# Periplasmic alpha-amylase (malS) in Escherichia coli

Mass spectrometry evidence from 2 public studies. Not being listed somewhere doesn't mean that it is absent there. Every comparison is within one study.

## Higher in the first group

Escherichia coli K-12 MG1655 cultures; 5x rnpA49 amplification vs rnpA49 parent, both at 30 C: 1.6x (n=2)

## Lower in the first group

Escherichia coli ATCC 25922 grown to early stationary phase in Mueller-Hinton broth; nitroxoline-resistant mutant M1 vs wild type: quantified only in wild type (n=4)
Escherichia coli ATCC 25922 grown to early stationary phase in Mueller-Hinton broth; nitroxoline-resistant mutant M7 vs wild type: 2.9x (n=4)
Escherichia coli ATCC 25922 grown to early stationary phase in Mueller-Hinton broth; nitroxoline-resistant mutant M10 vs wild type: quantified only in wild type (n=4)